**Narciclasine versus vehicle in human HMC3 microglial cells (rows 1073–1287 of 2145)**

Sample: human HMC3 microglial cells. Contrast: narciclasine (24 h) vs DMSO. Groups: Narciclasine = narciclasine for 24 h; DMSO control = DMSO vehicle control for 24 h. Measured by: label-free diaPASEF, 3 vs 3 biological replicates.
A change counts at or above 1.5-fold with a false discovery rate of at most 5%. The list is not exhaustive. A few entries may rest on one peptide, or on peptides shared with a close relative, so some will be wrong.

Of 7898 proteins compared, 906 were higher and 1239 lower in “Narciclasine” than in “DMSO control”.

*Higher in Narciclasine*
MRPL40 (Large ribosomal subunit protein mL40) [Q9NQ50]: 1.6-fold, q=0.0003; PRDX3 (Thioredoxin-dependent peroxide reductase, mitochondrial) [P30048]: 1.6-fold, q=4e-05; MTERF1 (Transcription termination factor 1, mitochondrial) [Q99551]: 1.6-fold, q=0.04; SLC41A3 (Solute carrier family 41 member 3) [Q96GZ6]: 1.6-fold, q=0.02; LYSMD3 (LysM and putative peptidoglycan-binding domain-containing protein 3) [Q7Z3D4]: 1.6-fold, q=0.0004; ERLEC1 (Endoplasmic reticulum lectin 1) [Q96DZ1]: 1.6-fold, q=0.0003; GRPEL1 (GrpE protein homolog 1, mitochondrial) [Q9HAV7]: 1.6-fold, q=8e-05; B3GLCT (Beta-1,3-glucosyltransferase) [Q6Y288]: 1.6-fold, q=0.004; TATDN1 (Deoxyribonuclease TATDN1) [Q6P1N9]: 1.6-fold, q=0.001.
MRPS23 (Small ribosomal subunit protein mS23) [Q9Y3D9]: 1.6-fold, q=6e-05; KMT5C (Histone-lysine N-methyltransferase KMT5C) [Q86Y97]: 1.6-fold, q=0.05; ETFA (Electron transfer flavoprotein subunit alpha, mitochondrial) [P13804]: 1.6-fold, q=6e-05; ZFP91 (E3 ubiquitin-protein ligase ZFP91) [Q96JP5]: 1.6-fold, q=0.02; RAD18 (E3 ubiquitin-protein ligase RAD18) [Q9NS91]: 1.6-fold, q=0.0002; PARN (Poly(A)-specific ribonuclease PARN) [O95453]: 1.6-fold, q=0.0002; METRN (Meteorin) [Q9UJH8]: 1.6-fold, q=0.009; RELL1 (RELT-like protein 1) [Q8IUW5]: 1.6-fold, q=0.001; FSAF1 (40S small subunit processome assembly factor 1) [Q8NDD1]: 1.6-fold, q=0.0005.
MT-ATP8 (ATP synthase F(0) complex subunit 8) [P03928]: 1.6-fold, q=0.0001; LRPPRC (Leucine-rich PPR motif-containing protein, mitochondrial) [P42704]: 1.6-fold, q=7e-05; TSPY2/TSPY3/TSPY4/… (Testis-specific Y-encoded protein 2) [A6NKD2]: 1.6-fold, q=0.02; RAB23 (Ras-related protein Rab-23) [Q9ULC3]: 1.6-fold, q=6e-05; UTP3 (Something about silencing protein 10) [Q9NQZ2]: 1.6-fold, q=8e-05; AIDA (Axin interactor, dorsalization-associated protein) [Q96BJ3]: 1.6-fold, q=0.0003; NGDN (Neuroguidin) [Q8NEJ9]: 1.6-fold, q=8e-05; ACADS (Short-chain specific acyl-CoA dehydrogenase, mitochondrial) [P16219]: 1.6-fold, q=0.0002; ARF6 (ADP-ribosylation factor 6) [P62330]: 1.6-fold, q=0.0007.
MRPL2 (Large ribosomal subunit protein uL2m) [Q5T653]: 1.6-fold, q=0.0004; RBMX/RBMXL1 (RNA-binding motif protein, X chromosome) [P38159]: 1.6-fold, q=7e-05; NCOA5 (Nuclear receptor coactivator 5) [Q9HCD5]: 1.6-fold, q=6e-05; UTP11 (Probable U3 small nucleolar RNA-associated protein 11) [Q9Y3A2]: 1.6-fold, q=0.002; SMIM13 (Small integral membrane protein 13) [P0DJ93]: 1.6-fold, q=0.001; UTP6 (U3 small nucleolar RNA-associated protein 6 homolog) [Q9NYH9]: 1.6-fold, q=9e-05; SYNGR1 (Synaptogyrin-1) [O43759]: 1.6-fold, q=0.004; PDHA1 (Pyruvate dehydrogenase E1 component subunit alpha, somatic form, mitochondrial) [P08559]: 1.6-fold, q=6e-05; SLC25A17 (Peroxisomal membrane protein PMP34) [O43808]: 1.6-fold, q=0.02.
IKZF5 (Zinc finger protein Pegasus) [Q9H5V7]: 1.6-fold, q=0.01; MRPL50 (Large ribosomal subunit protein mL50) [Q8N5N7]: 1.6-fold, q=0.0001; APOO (MICOS complex subunit MIC26) [Q9BUR5]: 1.6-fold, q=9e-05; EARS2 (Nondiscriminating glutamyl-tRNA synthetase EARS2, mitochondrial) [Q5JPH6]: 1.6-fold, q=0.0005; AP1AR (AP-1 complex-associated regulatory protein) [Q63HQ0]: 1.6-fold, q=0.002; MYBL2 (Myb-related protein B) [P10244]: 1.6-fold, q=0.009; AK2 (Adenylate kinase 2, mitochondrial) [P54819]: 1.6-fold, q=9e-05; ECHS1 (Enoyl-CoA hydratase, mitochondrial) [P30084]: 1.6-fold, q=5e-05; LONP1 (Lon protease homolog, mitochondrial) [P36776]: 1.6-fold, q=0.0001.
MRPS28 (Small ribosomal subunit protein bS1m) [Q9Y2Q9]: 1.6-fold, q=0.001; HDGFL3 (Hepatoma-derived growth factor-related protein 3) [Q9Y3E1]: 1.6-fold, q=0.003; NDUFB1 (NADH dehydrogenase [ubiquinone] 1 beta subcomplex subunit 1) [O75438]: 1.6-fold, q=0.0002; HSPD1 (60 kDa heat shock protein, mitochondrial) [P10809]: 1.6-fold, q=5e-05; COA1 (Cytochrome c oxidase assembly factor 1 homolog) [Q9GZY4]: 1.6-fold, q=0.003; CCDC127 (Coiled-coil domain-containing protein 127) [Q96BQ5]: 1.6-fold, q=0.02; METTL17 (Ribosome assembly protein METTL17, mitochondrial) [Q9H7H0]: 1.6-fold, q=0.03; MRPS22 (Small ribosomal subunit protein mS22) [P82650]: 1.6-fold, q=0.0001; BCL2L12 (Bcl-2-like protein 12) [Q9HB09]: 1.6-fold, q=0.0003.
CYRIA/CYRIB (CYFIP-related Rac1 interactor A) [Q9H0Q0]: 1.6-fold, q=0.0002; RBM8A (RNA-binding protein 8A) [Q9Y5S9]: 1.6-fold, q=0.0002; SSR1 (Translocon-associated protein subunit alpha) [P43307]: 1.6-fold, q=0.0002; LNPEP (Leucyl-cystinyl aminopeptidase) [Q9UIQ6]: 1.6-fold, q=0.0008; VAPA (Vesicle-associated membrane protein-associated protein A) [Q9P0L0]: 1.6-fold, q=8e-05; WDR43 (WD repeat-containing protein 43) [Q15061]: 1.6-fold, q=9e-05; NUP93 (Nuclear pore complex protein Nup93) [Q8N1F7]: 1.6-fold, q=5e-05; RPL7L1 (Ribosomal protein uL30-like) [Q6DKI1]: 1.6-fold, q=0.0002; IGF2BP3/IGF2BP1/IGF2BP2 (Insulin-like growth factor 2 mRNA-binding protein 3) [O00425]: 1.6-fold, q=0.0006.
ETHE1 (Persulfide dioxygenase ETHE1, mitochondrial) [O95571]: 1.6-fold, q=9e-05; DNAJC25 (DnaJ homolog subfamily C member 25) [Q9H1X3]: 1.6-fold, q=0.004; CPT2 (Carnitine O-palmitoyltransferase 2, mitochondrial) [P23786]: 1.6-fold, q=0.002; HADH (Hydroxyacyl-coenzyme A dehydrogenase, mitochondrial) [Q16836]: 1.6-fold, q=0.0001; MRPL49 (Large ribosomal subunit protein mL49) [Q13405]: 1.6-fold, q=9e-05; BET1L (BET1-like protein) [Q9NYM9]: 1.6-fold, q=0.002; GTPBP4 (GTP-binding protein 4) [Q9BZE4]: 1.6-fold, q=6e-05; MRPL21 (Large ribosomal subunit protein bL21m) [Q7Z2W9]: 1.6-fold, q=0.004; WDR12 (Ribosome biogenesis protein WDR12) [Q9GZL7]: 1.6-fold, q=9e-05.
MRPL34 (Large ribosomal subunit protein bL34m) [Q9BQ48]: 1.6-fold, q=0.002; ACO2 (Aconitate hydratase, mitochondrial) [Q99798]: 1.6-fold, q=9e-05; JUNB (Transcription factor JunB) [P17275]: 1.6-fold, q=0.003; AKAP1 (A-kinase anchor protein 1, mitochondrial) [Q92667]: 1.6-fold, q=0.0001; ATP6V0D2 (V-type proton ATPase subunit d 2) [Q8N8Y2]: 1.6-fold, q=0.003; MIX23 (Protein MIX23) [Q4VC31]: 1.6-fold, q=6e-05; TSFM (Elongation factor Ts, mitochondrial) [P43897]: 1.6-fold, q=0.0003; PTP4A1 (Protein tyrosine phosphatase type IVA 1) [Q93096]: 1.6-fold, q=0.007; SSBP1 (Single-stranded DNA-binding protein, mitochondrial) [Q04837]: 1.6-fold, q=5e-05.
MRPL41 (Large ribosomal subunit protein mL41) [Q8IXM3]: 1.6-fold, q=0.0003; ATPAF1 (ATP synthase mitochondrial F1 complex assembly factor 1) [Q5TC12]: 1.6-fold, q=0.001; PES1 (Pescadillo homolog) [O00541]: 1.6-fold, q=9e-05; MECP2 (Methyl-CpG-binding protein 2) [P51608]: 1.6-fold, q=0.0002; CCDC134 (Coiled-coil domain-containing protein 134) [Q9H6E4]: 1.6-fold, q=0.0004; PDXDC1 (Pyridoxal-dependent decarboxylase domain-containing protein 1) [Q6P996]: 1.6-fold, q=0.0002; NDUFV2 (NADH dehydrogenase [ubiquinone] flavoprotein 2, mitochondrial) [P19404]: 1.6-fold, q=0.0002; TRA2B (Transformer-2 protein homolog beta) [P62995]: 1.6-fold, q=9e-05; VDAC1 (Non-selective voltage-gated ion channel VDAC1) [P21796]: 1.6-fold, q=6e-05.
MAZ/VEZF1/PATZ1 (Myc-associated zinc finger protein) [P56270]: 1.6-fold, q=0.03; NF2 (Merlin) [P35240]: 1.6-fold, q=0.0003; PYCR2 (Pyrroline-5-carboxylate reductase 2) [Q96C36]: 1.6-fold, q=0.0002; ARL2 (ADP-ribosylation factor-like protein 2) [P36404]: 1.6-fold, q=0.001; ORMDL3/ORMDL1 (ORM1-like protein 3) [Q8N138]: 1.6-fold, q=0.006; C1GALT1 (Glycoprotein-N-acetylgalactosamine 3-beta-galactosyltransferase 1) [Q9NS00]: 1.6-fold, q=0.03; BRPF1 (Peregrin) [P55201]: 1.6-fold, q=0.0006; MACROH2A2 (Core histone macro-H2A.2) [Q9P0M6]: 1.6-fold, q=0.006; UTP14A (U3 small nucleolar RNA-associated protein 14 homolog A) [Q9BVJ6]: 1.6-fold, q=8e-05.
SLC35G2 (Solute carrier family 35 member G2) [Q8TBE7]: 1.6-fold, q=0.05; GATD3 (Glutamine amidotransferase-like class 1 domain-containing protein 3, mitochondrial) [P0DPI2]: 1.6-fold, q=8e-05; LSG1 (Large subunit GTPase 1 homolog) [Q9H089]: 1.6-fold, q=0.0002; PTPN1 (Tyrosine-protein phosphatase non-receptor type 1) [P18031]: 1.6-fold, q=9e-05; MRPL55 (Large ribosomal subunit protein mL55) [Q7Z7F7]: 1.6-fold, q=0.0009; ZBTB20 (Zinc finger and BTB domain-containing protein 20) [Q9HC78]: 1.6-fold, q=0.04; AATF (Protein AATF) [Q9NY61]: 1.6-fold, q=0.0001; GGH (Gamma-glutamyl hydrolase) [Q92820]: 1.6-fold, q=0.0006.

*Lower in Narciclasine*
COL4A3 (Collagen alpha-3(IV) chain) [Q01955]: 1.9-fold, q=0.0008; ATRN (Attractin) [O75882]: 1.9-fold, q=0.0002; UBE2C (Ubiquitin-conjugating enzyme E2 C) [O00762]: 1.9-fold, q=0.0001; VPS25 (Vacuolar protein-sorting-associated protein 25) [Q9BRG1]: 1.9-fold, q=0.004; GABARAP (Gamma-aminobutyric acid receptor-associated protein) [O95166]: 1.9-fold, q=0.0005; TUBB2B (Tubulin beta-2B chain) [Q9BVA1]: 1.9-fold, q=0.001; CDR2L (Cerebellar degeneration-related protein 2-like) [Q86X02]: 1.9-fold, q=0.0007; MED27 (Mediator of RNA polymerase II transcription subunit 27) [Q6P2C8]: 1.9-fold, q=0.03; MED1 (Mediator of RNA polymerase II transcription subunit 1) [Q15648]: 1.9-fold, q=0.04; ZC3H15 (Zinc finger CCCH domain-containing protein 15) [Q8WU90]: 1.9-fold, q=0.0002; AGL (Glycogen debranching enzyme) [P35573]: 1.9-fold, q=0.001; NSFL1C (NSFL1 cofactor p47) [Q9UNZ2]: 1.9-fold, q=0.0004; FAM53C (Protein FAM53C) [Q9NYF3]: 1.9-fold, q=0.02; HERPUD2 (Homocysteine-responsive endoplasmic reticulum-resident ubiquitin-like domain member 2 protein) [Q9BSE4]: 1.9-fold, q=0.01; SIX4 (Homeobox protein SIX4) [Q9UIU6]: 1.9-fold, q=0.02; NFATC4 (Nuclear factor of activated T-cells, cytoplasmic 4) [Q14934]: 1.9-fold, q=0.01; ZC3H4 (Zinc finger CCCH domain-containing protein 4) [Q9UPT8]: 1.9-fold, q=0.02; POLA2 (DNA polymerase alpha subunit B) [Q14181]: 1.9-fold, q=0.003; NASP (Nuclear autoantigenic sperm protein) [P49321]: 1.9-fold, q=0.002; SNX17 (Sorting nexin-17) [Q15036]: 1.9-fold, q=0.004; RPUSD2 (Pseudouridylate synthase RPUSD2) [Q8IZ73]: 1.9-fold, q=0.02; SFT2D2 (Vesicle transport protein SFT2B) [O95562]: 1.9-fold, q=0.01; KCTD5 (BTB/POZ domain-containing protein KCTD5) [Q9NXV2]: 1.9-fold, q=0.008; NEDD1 (Protein NEDD1) [Q8NHV4]: 1.9-fold, q=0.001; PFDN5 (Prefoldin subunit 5) [Q99471]: 1.9-fold, q=0.0002; PFDN6 (Prefoldin subunit 6) [O15212]: 1.9-fold, q=0.0001; POLD2 (DNA polymerase delta subunit 2) [P49005]: 1.9-fold, q=0.007; ACAP1 (Arf-GAP with coiled-coil, ANK repeat and PH domain-containing protein 1) [Q15027]: 1.9-fold, q=0.0008.
TKFC (Triokinase/FMN cyclase) [Q3LXA3]: 1.9-fold, q=0.05; TSR3 (18S rRNA aminocarboxypropyltransferase) [Q9UJK0]: 1.9-fold, q=0.03; JOSD1 (Josephin-1) [Q15040]: 1.9-fold, q=0.02; MED13 (Mediator of RNA polymerase II transcription subunit 13) [Q9UHV7]: 1.9-fold, q=0.04; RAPGEF6 (Rap guanine nucleotide exchange factor 6) [Q8TEU7]: 1.9-fold, q=0.001; CAPN1 (Calpain-1 catalytic subunit) [P07384]: 1.9-fold, q=0.0002; MFN1 (Mitofusin-1) [Q8IWA4]: 1.9-fold, q=0.0002; HECTD1 (E3 ubiquitin-protein ligase HECTD1) [Q9ULT8]: 1.9-fold, q=0.002; TP53RK (EKC/KEOPS complex subunit TP53RK) [Q96S44]: 1.9-fold, q=0.007; SKIC3 (Superkiller complex protein 3) [Q6PGP7]: 1.9-fold, q=0.001; SERINC1 (Serine incorporator 1) [Q9NRX5]: 1.9-fold, q=0.007; PLTP (Phospholipid transfer protein) [P55058]: 1.9-fold, q=0.01; DDR1 (Epithelial discoidin domain-containing receptor 1) [Q08345]: 1.9-fold, q=0.04; PFDN4 (Prefoldin subunit 4) [Q9NQP4]: 1.9-fold, q=0.0002; H2AC11/H2AC7/H2AC18/… (Histone H2A type 1) [P0C0S8]: 1.9-fold, q=0.002; MAMDC2 (MAM domain-containing protein 2) [Q7Z304]: 1.9-fold, q=0.004; KLHL7 (Kelch-like protein 7) [Q8IXQ5]: 1.9-fold, q=0.008; PKN1 (Serine/threonine-protein kinase N1) [Q16512]: 1.9-fold, q=0.001; MED25 (Mediator of RNA polymerase II transcription subunit 25) [Q71SY5]: 1.9-fold, q=0.05; PRMT5 (Protein arginine N-methyltransferase 5) [O14744]: 1.9-fold, q=0.002; NFATC2IP (NFATC2-interacting protein) [Q8NCF5]: 1.9-fold, q=0.0002; NELFA (Negative elongation factor A) [Q9H3P2]: 1.9-fold, q=0.02; LONP2 (Lon protease homolog 2, peroxisomal) [Q86WA8]: 1.9-fold, q=0.0004; RTL8C (Retrotransposon Gag-like protein 8C) [A6ZKI3]: 1.9-fold, q=0.001; MIB1 (E3 ubiquitin-protein ligase MIB1) [Q86YT6]: 1.9-fold, q=0.007; GSPT2 (Eukaryotic peptide chain release factor GTP-binding subunit ERF3B) [Q8IYD1]: 1.9-fold, q=0.0007; GCA (Grancalcin) [P28676]: 1.9-fold, q=0.01; RPS7 (Small ribosomal subunit protein eS7) [P62081]: 1.9-fold, q=4e-05.
MAP4 (Microtubule-associated protein 4) [P27816]: 1.9-fold, q=4e-05; SETD4 (SET domain-containing protein 4) [Q9NVD3]: 1.9-fold, q=0.03; IQCJ-SCHIP1/SCHIP1 (IQCJ-SCHIP1 readthrough transcript protein) [B3KU38]: 1.9-fold, q=0.008; RGS12 (Regulator of G-protein signaling 12) [O14924]: 1.9-fold, q=0.04; CYBA (Cytochrome b-245 light chain) [P13498]: 1.9-fold, q=0.0004; ZNF516 (Zinc finger protein 516) [Q92618]: 1.9-fold, q=0.009; RTF2 (Replication termination factor 2) [Q9BY42]: 1.9-fold, q=0.0001; CFDP1 (Craniofacial development protein 1) [Q9UEE9]: 1.9-fold, q=0.002; COPZ2 (Coatomer subunit zeta-2) [Q9P299]: 1.9-fold, q=0.01; IRF2BPL (Probable E3 ubiquitin-protein ligase IRF2BPL) [Q9H1B7]: 1.9-fold, q=0.02; LIG1 (DNA ligase 1) [P18858]: 1.9-fold, q=0.002; CACUL1 (CDK2-associated and cullin domain-containing protein 1) [Q86Y37]: 1.9-fold, q=0.002; PIK3R2 (Phosphatidylinositol 3-kinase regulatory subunit beta) [O00459]: 1.9-fold, q=0.003; SAMHD1 (Deoxynucleoside triphosphate triphosphohydrolase SAMHD1) [Q9Y3Z3]: 1.9-fold, q=0.0008; SKIC2 (Superkiller complex protein 2) [Q15477]: 1.9-fold, q=0.002; TCEAL3 (Transcription elongation factor A protein-like 3) [Q969E4]: 1.9-fold, q=0.0001; BROX (BRO1 domain-containing protein BROX) [Q5VW32]: 1.9-fold, q=0.0004; TMCO3 (Transmembrane and coiled-coil domain-containing protein 3) [Q6UWJ1]: 1.8-fold, q=0.03; CDK9 (Cyclin-dependent kinase 9) [P50750]: 1.8-fold, q=0.001; PXDN (Peroxidasin homolog) [Q92626]: 1.8-fold, q=7e-05; INPPL1 (Phosphatidylinositol 3,4,5-trisphosphate 5-phosphatase 2) [O15357]: 1.8-fold, q=0.001; TTI1 (TELO2-interacting protein 1 homolog) [O43156]: 1.8-fold, q=0.001; DZIP3 (E3 ubiquitin-protein ligase DZIP3) [Q86Y13]: 1.8-fold, q=0.03; TXLNA (Alpha-taxilin) [P40222]: 1.8-fold, q=0.0003; IGBP1 (Immunoglobulin-binding protein 1) [P78318]: 1.8-fold, q=0.0005; ADGRG6 (Adhesion G-protein coupled receptor G6) [Q86SQ4]: 1.8-fold, q=0.03; PDK2 ([Pyruvate dehydrogenase (acetyl-transferring)] kinase isozyme 2, mitochondrial) [Q15119]: 1.8-fold, q=0.004; ZSWIM8 (Zinc finger SWIM domain-containing protein 8) [A7E2V4]: 1.8-fold, q=0.009.
SLC38A10 (Solute carrier family 38 member 10) [Q9HBR0]: 1.8-fold, q=0.0001; LRSAM1 (E3 ubiquitin-protein ligase LRSAM1) [Q6UWE0]: 1.8-fold, q=0.008; LIN52 (Protein lin-52 homolog) [Q52LA3]: 1.8-fold, q=0.01; HELZ (Probable helicase with zinc finger domain) [P42694]: 1.8-fold, q=0.002; TXNDC9 (Thioredoxin domain-containing protein 9) [O14530]: 1.8-fold, q=0.005; CDH13 (Cadherin-13) [P55290]: 1.8-fold, q=0.004; MINDY3 (Ubiquitin carboxyl-terminal hydrolase MINDY-3) [Q9H8M7]: 1.8-fold, q=0.04; MED14 (Mediator of RNA polymerase II transcription subunit 14) [O60244]: 1.8-fold, q=0.03; VARS1 (Valine--tRNA ligase) [P26640]: 1.8-fold, q=0.0001; TJAP1 (Tight junction-associated protein 1) [Q5JTD0]: 1.8-fold, q=0.001; SMYD3 (Histone-lysine N-methyltransferase SMYD3) [Q9H7B4]: 1.8-fold, q=0.003; TIMELESS (Protein timeless homolog) [Q9UNS1]: 1.8-fold, q=0.001; SMC4 (Structural maintenance of chromosomes protein 4) [Q9NTJ3]: 1.8-fold, q=0.002; TNS1 (Tensin-1) [Q9HBL0]: 1.8-fold, q=0.0004; DNAH5 (Dynein axonemal heavy chain 5) [Q8TE73]: 1.8-fold, q=0.01; SEMA4B (Semaphorin-4B) [Q9NPR2]: 1.8-fold, q=0.02; RNF181 (E3 ubiquitin-protein ligase RNF181) [Q9P0P0]: 1.8-fold, q=0.03; PSMC3 (26S proteasome regulatory subunit 6A) [P17980]: 1.8-fold, q=0.003; EML4 (Echinoderm microtubule-associated protein-like 4) [Q9HC35]: 1.8-fold, q=0.0002; STC2 (Stanniocalcin-2) [O76061]: 1.8-fold, q=0.0005; TDP2 (Tyrosyl-DNA phosphodiesterase 2) [O95551]: 1.8-fold, q=0.01; RO60 (RNA-binding protein RO60) [P10155]: 1.8-fold, q=0.0003; SLC25A29 (Mitochondrial basic amino acids transporter) [Q8N8R3]: 1.8-fold, q=0.0008; CKS1B (Cyclin-dependent kinases regulatory subunit 1) [P61024]: 1.8-fold, q=0.002.